**PP_3602 Ketoglutarate semialdehyde dehydrogenase in Pseudomonas putida**

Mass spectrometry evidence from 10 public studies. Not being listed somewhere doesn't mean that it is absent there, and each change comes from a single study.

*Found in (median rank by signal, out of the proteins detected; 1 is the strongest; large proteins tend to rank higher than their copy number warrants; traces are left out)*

* cultured cells [#1200 of 2100 (9 studies, middle half 1000 to 1300)]

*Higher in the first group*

* fleQ deletion vs parent strain [engineered Pseudomonas putida KT2440 strain 2162 cells]: 3.4-fold (n=4)
* gacA deletion vs parent strain [engineered Pseudomonas putida KT2440 strain 2162 cells]: 4.9-fold (n=4)
* acetate vs glucose as carbon source [Pseudomonas putida KT2440 wild-type strain cultures]: 4.9-fold (n=3)
* evolved strain LSM1 vs parental strain JE3692, both in high sugar mixture medium [cells of engineered Pseudomonas putida KT2440 strains]: 2.9-fold (n=4)

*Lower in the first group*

* L-malate added to D-alanine vs D-alanine alone [engineered Pseudomonas putida KT2440 strain grown in M9 minimal medium]: 2.1-fold (n=3)